PURU1, Formyltetrahydrofolate deformylase 1, mitochondrial, Arabidopsis thaliana [Q93YQ3]

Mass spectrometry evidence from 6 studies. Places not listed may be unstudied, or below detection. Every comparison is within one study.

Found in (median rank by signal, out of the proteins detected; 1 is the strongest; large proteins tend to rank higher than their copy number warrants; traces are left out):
seedling	#3800 of 6500 (2 studies, 3200 to 4400)
whole plant	#5300 of 10000 (1 study)
seed	#5200 of 7800 (1 study)

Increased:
Arabidopsis thaliana plants; carbon starvation vs control with carbon, in atg8 nine-gene mutant: quantified only in atg8 carbon starvation (n=4)

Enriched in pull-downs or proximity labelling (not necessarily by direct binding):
streptavidin pull-downs from 7-day-old Arabidopsis thaliana seedlings expressing TurboID-Venus-ROP6 vs streptavidin pull-downs from 7-day-old Arabidopsis thaliana seedlings expressing TurboID-YFP; TurboID-ROP6 pull-down vs TurboID-YFP alone, both mock-treated: 5.3x (n=3)